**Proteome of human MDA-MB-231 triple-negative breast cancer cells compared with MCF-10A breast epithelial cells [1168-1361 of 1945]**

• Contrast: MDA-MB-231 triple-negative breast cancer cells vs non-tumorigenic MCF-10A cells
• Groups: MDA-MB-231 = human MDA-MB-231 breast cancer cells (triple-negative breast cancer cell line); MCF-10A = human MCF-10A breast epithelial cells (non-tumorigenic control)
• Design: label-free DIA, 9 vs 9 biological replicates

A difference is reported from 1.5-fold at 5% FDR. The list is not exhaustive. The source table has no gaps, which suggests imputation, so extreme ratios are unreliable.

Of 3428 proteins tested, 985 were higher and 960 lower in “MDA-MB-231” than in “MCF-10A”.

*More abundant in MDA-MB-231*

| gene | protein id | description | fold change | replicates agreeing |
| --- | --- | --- | --- | --- |
| CCS | O14618 | Copper chaperone for superoxide dismutase | 2.3-fold | 9/9 |
| NUBP1 | P53384 | Cytosolic Fe-S cluster assembly factor NUBP1 | 2.3-fold | 9/9 |
| RPRD1B | Q9NQG5 | Regulation of nuclear pre-mRNA domain-containing protein 1B | 2.3-fold | 9/9 |
| HOOK3 | Q86VS8 | Protein Hook homolog 3 | 2.3-fold | 9/9 |
| YKT6 | O15498 | Synaptobrevin homolog YKT6 | 2.2-fold | 9/9 |
| CHMP4B | Q9H444 | Charged multivesicular body protein 4b | 2.2-fold | 9/9 |
| EXOSC3 | Q9NQT5 | Exosome complex component RRP40 | 2.2-fold | 9/9 |
| SQSTM1 | Q13501 | Sequestosome-1 | 2.2-fold | 9/9 |
| RNF214 | Q8ND24 | RING finger protein 214 | 2.2-fold | 9/9 |
| DNM2 | P50570 | Dynamin-2 | 2.2-fold | 9/9 |
| SNX12 | Q9UMY4 | Sorting nexin-12 | 2.2-fold | 9/9 |
| FKBP1A | P62942 | Peptidyl-prolyl cis-trans isomerase FKBP1A | 2.2-fold | 9/9 |
| ACTN4 | O43707 | Alpha-actinin-4 | 2.2-fold | 9/9 |
| GPKOW | Q92917 | G-patch domain and KOW motifs-containing protein | 2.2-fold | 9/9 |
| TMA7 | Q9Y2S6 | Translation machinery-associated protein 7 | 2.2-fold | 9/9 |
| IMPA1 | P29218 | Inositol monophosphatase 1 | 2.2-fold | 9/9 |
| TBCD | Q9BTW9 | Tubulin-specific chaperone D | 2.2-fold | 9/9 |
| STAU1 | O95793 | Double-stranded RNA-binding protein Staufen homolog 1 | 2.2-fold | 9/9 |
| STAG2 | Q8N3U4 | Cohesin subunit SA-2 | 2.2-fold | 8/9 |
| TOP2A | P11388 | DNA topoisomerase 2-alpha | 2.2-fold | 9/9 |
| IPO11 | Q9UI26 | Importin-11 | 2.2-fold | 8/9 |
| C11orf54 | Q9H0W9 | Ester hydrolase C11orf54 | 2.2-fold | 9/9 |
| KEAP1 | Q14145 | Kelch-like ECH-associated protein 1 | 2.2-fold | 9/9 |
| TBC1D2 | Q9BYX2 | TBC1 domain family member 2A | 2.2-fold | 8/9 |
| FKBP8 | Q14318 | Peptidyl-prolyl cis-trans isomerase FKBP8 | 2.2-fold | 9/9 |
| RBBP7 | Q16576 | Histone-binding protein RBBP7 | 2.2-fold | 9/9 |
| PGM2L1 | Q6PCE3 | Glucose 1,6-bisphosphate synthase | 2.2-fold | 9/9 |
| RPP38 | P78345 | Ribonuclease P protein subunit p38 | 2.2-fold | 9/9 |
| NXN | Q6DKJ4 | Nucleoredoxin | 2.2-fold | 9/9 |
| XRCC4 | Q13426 | DNA repair protein XRCC4 | 2.2-fold | 9/9 |
| ITGB1 | P05556 | Integrin beta-1 | 2.2-fold | 9/9 |
| NHLRC2 | Q8NBF2 | NHL repeat-containing protein 2 | 2.2-fold | 9/9 |
| RAB34 | Q9BZG1 | Ras-related protein Rab-34 | 2.2-fold | 9/9 |
| PRKAR1A | P10644 | cAMP-dependent protein kinase type I-alpha regulatory subunit | 2.2-fold | 9/9 |
| ABI1 | Q8IZP0 | Abl interactor 1 | 2.2-fold | 9/9 |
| EHBP1 | Q8NDI1 | EH domain-binding protein 1 | 2.2-fold | 9/9 |
| ARHGAP35 | Q9NRY4 | Rho GTPase-activating protein 35 | 2.2-fold | 9/9 |
| KCTD12 | Q96CX2 | BTB/POZ domain-containing protein KCTD12 | 2.2-fold | 9/9 |
| STIM1 | Q13586 | Stromal interaction molecule 1 | 2.2-fold | 9/9 |
| RFC4 | P35249 | Replication factor C subunit 4 | 2.2-fold | 9/9 |
| NCAPG | Q9BPX3 | Condensin complex subunit 3 | 2.2-fold | 9/9 |
| UBL4A | P11441 | Ubiquitin-like protein 4A | 2.2-fold | 9/9 |
| EPS15L1 | Q9UBC2 | Epidermal growth factor receptor substrate 15-like 1 | 2.2-fold | 9/9 |
| UBL5 | Q9BZL1 | Ubiquitin-like protein 5 | 2.2-fold | 9/9 |
| HMGN2 | P05204 | Non-histone chromosomal protein HMG-17 | 2.1-fold | 9/9 |
| RAB35 | Q15286 | Ras-related protein Rab-35 | 2.1-fold | 9/9 |
| NAGK | Q9UJ70 | N-acetyl-D-glucosamine kinase | 2.1-fold | 9/9 |
| EIF4G3 | O43432 | Eukaryotic translation initiation factor 4 gamma 3 | 2.1-fold | 9/9 |
| PRKAA1 | Q13131 | 5'-AMP-activated protein kinase catalytic subunit alpha-1 | 2.1-fold | 9/9 |
| B4GALT1 | P15291 | Beta-1,4-galactosyltransferase 1 | 2.1-fold | 9/9 |
| ELOVL1 | Q9BW60 | Very long chain fatty acid elongase 1 | 2.1-fold | 9/9 |
| GTF2F2 | P13984 | General transcription factor IIF subunit 2 | 2.1-fold | 9/9 |
| ZCCHC8 | Q6NZY4 | Zinc finger CCHC domain-containing protein 8 | 2.1-fold | 9/9 |
| KIFC1 | Q9BW19 | Kinesin-like protein KIFC1 | 2.1-fold | 9/9 |
| CD2AP | Q9Y5K6 | CD2-associated protein | 2.1-fold | 9/9 |
| KIF5B | P33176 | Kinesin-1 heavy chain | 2.1-fold | 9/9 |
| DCTN3 | O75935 | Dynactin subunit 3 | 2.1-fold | 9/9 |
| PDE12 | Q6L8Q7 | 2',5'-phosphodiesterase 12 | 2.1-fold | 9/9 |
| FLOT2 | Q14254 | Flotillin-2 | 2.1-fold | 9/9 |
| SNX17 | Q15036 | Sorting nexin-17 | 2.1-fold | 9/9 |
| CSDE1 | O75534 | Cold shock domain-containing protein E1 | 2.1-fold | 9/9 |
| VAC14 | Q08AM6 | Protein VAC14 homolog | 2.1-fold | 9/9 |
| ERAP1 | Q9NZ08 | Endoplasmic reticulum aminopeptidase 1 | 2.1-fold | 9/9 |
| DHRS7B | Q6IAN0 | Dehydrogenase/reductase SDR family member 7B | 2.1-fold | 9/9 |
| MELTF | P08582 | Melanotransferrin | 2.1-fold | 9/9 |
| GLO1 | Q04760 | Lactoylglutathione lyase | 2.1-fold | 9/9 |
| BLMH | Q13867 | Bleomycin hydrolase | 2.1-fold | 9/9 |
| THYN1 | Q9P016 | Thymocyte nuclear protein 1 | 2.1-fold | 9/9 |
| ROCK2 | O75116 | Rho-associated protein kinase 2 | 2.1-fold | 9/9 |
| OSGEP | Q9NPF4 | tRNA N6-adenosine threonylcarbamoyltransferase | 2.1-fold | 9/9 |
| UTRN | P46939 | Utrophin | 2.1-fold | 9/9 |
| TRIR | Q9BQ61 | Telomerase RNA component interacting RNase | 2.1-fold | 9/9 |
| UBE2Z | Q9H832 | Ubiquitin-conjugating enzyme E2 Z | 2.1-fold | 9/9 |
| LRPAP1 | P30533 | Alpha-2-macroglobulin receptor-associated protein | 2.1-fold | 9/9 |
| NELFB | Q8WX92 | Negative elongation factor B | 2.1-fold | 9/9 |
| MACF1 | Q9UPN3 | Microtubule-actin cross-linking factor 1, isoforms 1/2/3/4/5 | 2.1-fold | 9/9 |
| MPRIP | Q6WCQ1 | Myosin phosphatase Rho-interacting protein | 2-fold | 9/9 |
| PYCR1 | P32322 | Pyrroline-5-carboxylate reductase 1, mitochondrial | 2-fold | 9/9 |
| ILK | Q13418 | Scaffold protein ILK | 2-fold | 9/9 |
| KDM3B | Q7LBC6 | Lysine-specific demethylase 3B | 2-fold | 9/9 |
| WDR5 | P61964 | WD repeat-containing protein 5 | 2-fold | 9/9 |
| TLE3 | Q04726 | Transducin-like enhancer protein 3 | 2-fold | 9/9 |
| PLS1 | Q14651 | Plastin-1 | 2-fold | 9/9 |
| OTUD4 | Q01804 | OTU domain-containing protein 4 | 2-fold | 9/9 |
| ARHGAP12 | Q8IWW6 | Rho GTPase-activating protein 12 | 2-fold | 9/9 |
| RBMS2 | Q15434 | RNA-binding motif, single-stranded-interacting protein 2 | 2-fold | 9/9 |
| RPS6KA3 | P51812 | Ribosomal protein S6 kinase alpha-3 | 2-fold | 9/9 |
| EIF4A2 | Q14240 | Eukaryotic initiation factor 4A-II | 2-fold | 9/9 |
| PARVA | Q9NVD7 | Alpha-parvin | 2-fold | 9/9 |
| DAP | P51397 | Death-associated protein 1 | 2-fold | 8/9 |
| PTPN1 | P18031 | Tyrosine-protein phosphatase non-receptor type 1 | 2-fold | 9/9 |
| RAB5A | P20339 | Ras-related protein Rab-5A | 2-fold | 9/9 |
| GNA11 | P29992 | Guanine nucleotide-binding protein subunit alpha-11 | 2-fold | 9/9 |
| ADNP | Q9H2P0 | Activity-dependent neuroprotector homeobox protein | 2-fold | 9/9 |
| NIBAN2 | Q96TA1 | Protein Niban 2 | 2-fold | 9/9 |
| PPIL1 | Q9Y3C6 | Peptidyl-prolyl cis-trans isomerase-like 1 | 2-fold | 9/9 |
| OGA | O60502 | Protein O-GlcNAcase | 2-fold | 9/9 |

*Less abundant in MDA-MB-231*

| gene name | protein id | protein name | fold change | replicates agreeing |
| --- | --- | --- | --- | --- |
| BMS1 | Q14692 | Ribosome biogenesis protein BMS1 homolog | 2.2-fold | 9/9 |
| ARID1A | O14497 | AT-rich interactive domain-containing protein 1A | 2.2-fold | 9/9 |
| TOMM40 | O96008 | Mitochondrial import receptor subunit TOM40 homolog | 2.2-fold | 9/9 |
| KARS1 | Q15046 | Lysine--tRNA ligase | 2.2-fold | 9/9 |
| MIX23 | Q4VC31 | Protein MIX23 | 2.2-fold | 9/9 |
| GEMIN5 | Q8TEQ6 | Gem-associated protein 5 | 2.2-fold | 9/9 |
| IGF2BP2 | Q9Y6M1 | Insulin-like growth factor 2 mRNA-binding protein 2 | 2.2-fold | 9/9 |
| LMAN2 | Q12907 | Vesicular integral-membrane protein VIP36 | 2.2-fold | 9/9 |
| FBN1 | P35555 | Fibrillin-1 | 2.2-fold | 9/9 |
| TRMT1L | Q7Z2T5 | tRNA (guanine(27)-N(2))-dimethyltransferase | 2.2-fold | 8/9 |
| TMED9 | Q9BVK6 | Transmembrane emp24 domain-containing protein 9 | 2.2-fold | 9/9 |
| RUVBL1 | Q9Y265 | RuvB-like 1 | 2.2-fold | 9/9 |
| HDGF | P51858 | Hepatoma-derived growth factor | 2.2-fold | 9/9 |
| THUMPD1 | Q9NXG2 | THUMP domain-containing protein 1 | 2.2-fold | 9/9 |
| EMC6 | Q9BV81 | ER membrane protein complex subunit 6 | 2.1-fold | 9/9 |
| FKBP15 | Q5T1M5 | FK506-binding protein 15 | 2.1-fold | 9/9 |
| MESD | Q14696 | LRP chaperone MESD | 2.1-fold | 9/9 |
| TCOF1 | Q13428 | Treacle protein | 2.1-fold | 9/9 |
| NDUFAF3 | Q9BU61 | NADH dehydrogenase [ubiquinone] 1 alpha subcomplex assembly factor 3 | 2.1-fold | 9/9 |
| ARL6IP5 | O75915 | PRA1 family protein 3 | 2.1-fold | 9/9 |
| COA7 | Q96BR5 | Cytochrome c oxidase assembly factor 7 | 2.1-fold | 9/9 |
| MTX1 | Q13505 | Metaxin-1 | 2.1-fold | 9/9 |
| RRP15 | Q9Y3B9 | RRP15-like protein | 2.1-fold | 9/9 |
| SIRT5 | Q9NXA8 | NAD-dependent protein deacylase sirtuin-5, mitochondrial | 2.1-fold | 9/9 |
| MRPL1 | Q9BYD6 | Large ribosomal subunit protein uL1m | 2.1-fold | 9/9 |
| DDX54 | Q8TDD1 | ATP-dependent RNA helicase DDX54 | 2.1-fold | 9/9 |
| CLPB | Q9H078 | Mitochondrial disaggregase | 2.1-fold | 9/9 |
| UCHL5 | Q9Y5K5 | Ubiquitin carboxyl-terminal hydrolase isozyme L5 | 2.1-fold | 9/9 |
| PXDN | Q92626 | Peroxidasin homolog | 2.1-fold | 9/9 |
| SLC30A1 | Q9Y6M5 | Proton-coupled zinc antiporter SLC30A1 | 2.1-fold | 9/9 |
| MAIP1 | Q8WWC4 | m-AAA protease-interacting protein 1, mitochondrial | 2.1-fold | 9/9 |
| PYGB | P11216 | Glycogen phosphorylase, brain form | 2.1-fold | 9/9 |
| COX6C | P09669 | Cytochrome c oxidase subunit 6C | 2.1-fold | 9/9 |
| NPM1 | P06748 | Nucleophosmin | 2.1-fold | 9/9 |
| TACO1 | Q9BSH4 | Translational activator of cytochrome c oxidase 1 | 2.1-fold | 9/9 |
| MFF | Q9GZY8 | Mitochondrial fission factor | 2.1-fold | 9/9 |
| FNTA | P49354 | Protein farnesyltransferase/geranylgeranyltransferase type-1 subunit alpha | 2.1-fold | 9/9 |
| UTP18 | Q9Y5J1 | U3 small nucleolar RNA-associated protein 18 homolog | 2.1-fold | 9/9 |
| EIF3J | O75822 | Eukaryotic translation initiation factor 3 subunit J | 2.1-fold | 9/9 |
| CDIPT | O14735 | CDP-diacylglycerol--inositol 3-phosphatidyltransferase | 2.1-fold | 9/9 |
| PPIF | P30405 | Peptidyl-prolyl cis-trans isomerase F, mitochondrial | 2.1-fold | 9/9 |
| MAT2A | P31153 | S-adenosylmethionine synthase isoform type-2 | 2.1-fold | 9/9 |
| SNU13 | P55769 | NHP2-like protein 1 | 2.1-fold | 9/9 |
| DAD1 | P61803 | Dolichyl-diphosphooligosaccharide--protein glycosyltransferase subunit DAD1 | 2.1-fold | 9/9 |
| SCO2 | O43819 | Protein SCO2 homolog, mitochondrial | 2.1-fold | 9/9 |
| PREP | P48147 | Prolyl endopeptidase | 2.1-fold | 9/9 |
| CPT1A | P50416 | Carnitine O-palmitoyltransferase 1, liver isoform | 2.1-fold | 9/9 |
| EPRS1 | P07814 | Bifunctional glutamate/proline--tRNA ligase | 2-fold | 9/9 |
| SDHA | P31040 | Succinate dehydrogenase [ubiquinone] flavoprotein subunit, mitochondrial | 2-fold | 9/9 |
| BCAT2 | O15382 | Branched-chain-amino-acid aminotransferase, mitochondrial | 2-fold | 9/9 |
| FECH | P22830 | Ferrochelatase, mitochondrial | 2-fold | 9/9 |
| EEFSEC | P57772 | Selenocysteine-specific elongation factor | 2-fold | 9/9 |
| TMEM205 | Q6UW68 | Transmembrane protein 205 | 2-fold | 9/9 |
| PDHB | P11177 | Pyruvate dehydrogenase E1 component subunit beta, mitochondrial | 2-fold | 9/9 |
| SARS2 | Q9NP81 | Serine--tRNA ligase, mitochondrial | 2-fold | 9/9 |
| MRPS27 | Q92552 | Small ribosomal subunit protein mS27 | 2-fold | 9/9 |
| QKI | Q96PU8 | KH domain-containing RNA-binding protein QKI | 2-fold | 9/9 |
| POLR1E | Q9GZS1 | DNA-directed RNA polymerase I subunit RPA49 | 2-fold | 9/9 |
| NOC2L | Q9Y3T9 | Nucleolar complex protein 2 homolog | 2-fold | 9/9 |
| NDUFAF2 | Q8N183 | NADH dehydrogenase [ubiquinone] 1 alpha subcomplex assembly factor 2 | 2-fold | 9/9 |
| C8orf33 | Q9H7E9 | UPF0488 protein C8orf33 | 2-fold | 9/9 |
| OPA1 | O60313 | Dynamin-like GTPase OPA1, mitochondrial | 2-fold | 9/9 |
| ZNF638 | Q14966 | Zinc finger protein 638 | 2-fold | 8/9 |
| TSNAX | Q99598 | Translin-associated protein X | 2-fold | 9/9 |
| ACAD9 | Q9H845 | Complex I assembly factor ACAD9, mitochondrial | 2-fold | 9/9 |
| CTNND1 | O60716 | Catenin delta-1 | 2-fold | 9/9 |
| ASPSCR1 | Q9BZE9 | Tether containing UBX domain for GLUT4 | 2-fold | 9/9 |
| POLDIP2 | Q9Y2S7 | Polymerase delta-interacting protein 2 | 2-fold | 9/9 |
| COX5A | P20674 | Cytochrome c oxidase subunit 5A, mitochondrial | 2-fold | 9/9 |
| BPNT1 | O95861 | 3'(2'),5'-bisphosphate nucleotidase 1 | 2-fold | 9/9 |
| GSK3B | P49841 | Glycogen synthase kinase-3 beta | 2-fold | 9/9 |
| CISD2 | Q8N5K1 | CDGSH iron-sulfur domain-containing protein 2 | 2-fold | 9/9 |
| TAGLN2 | P37802 | Transgelin-2 | 2-fold | 9/9 |
| WASH6P | Q9NQA3 | WAS protein family homolog 6 | 2-fold | 9/9 |
| WDR43 | Q15061 | WD repeat-containing protein 43 | 2-fold | 9/9 |
| ADAR | P55265 | Double-stranded RNA-specific adenosine deaminase | 2-fold | 9/9 |
| ABCB10 | Q9NRK6 | ATP-binding cassette sub-family B member 10, mitochondrial | 2-fold | 9/9 |
| H2BC21 | Q16778 | Histone H2B type 2-E | 2-fold | 9/9 |
| CKAP4 | Q07065 | Cytoskeleton-associated protein 4 | 2-fold | 9/9 |
| WDR26 | Q9H7D7 | WD repeat-containing protein 26 | 2-fold | 9/9 |
| MPST | P25325 | 3-mercaptopyruvate sulfurtransferase | 2-fold | 9/9 |
| ATIC | P31939 | Bifunctional purine biosynthesis protein ATIC | 2-fold | 9/9 |
| DLD | P09622 | Dihydrolipoyl dehydrogenase, mitochondrial | 2-fold | 9/9 |
| DUSP23 | Q9BVJ7 | Dual specificity protein phosphatase 23 | 2-fold | 9/9 |
| RPN2 | P04844 | Dolichyl-diphosphooligosaccharide--protein glycosyltransferase subunit 2 | 2-fold | 9/9 |
| HMGCS1 | Q01581 | Hydroxymethylglutaryl-CoA synthase, cytoplasmic | 2-fold | 9/9 |
| NLN | Q9BYT8 | Neurolysin, mitochondrial | 2-fold | 9/9 |
| FARSB | Q9NSD9 | Phenylalanine--tRNA ligase beta subunit | 1.9-fold | 9/9 |
| BOP1 | Q14137 | Ribosome biogenesis protein BOP1 | 1.9-fold | 9/9 |
| NUCKS1 | Q9H1E3 | Nuclear ubiquitous casein and cyclin-dependent kinase substrate 1 | 1.9-fold | 9/9 |
| NPTN | Q9Y639 | Neuroplastin | 1.9-fold | 9/9 |
| IDI1 | Q13907 | Isopentenyl-diphosphate Delta-isomerase 1 | 1.9-fold | 9/9 |
| RPN1 | P04843 | Dolichyl-diphosphooligosaccharide--protein glycosyltransferase subunit 1 | 1.9-fold | 9/9 |
| BSG | P35613 | Basigin | 1.9-fold | 9/9 |
| TBC1D5 | Q92609 | TBC1 domain family member 5 | 1.9-fold | 9/9 |
| DIAPH3 | Q9NSV4 | Protein diaphanous homolog 3 | 1.9-fold | 9/9 |
| RRP9 | O43818 | U3 small nucleolar RNA-interacting protein 2 | 1.9-fold | 9/9 |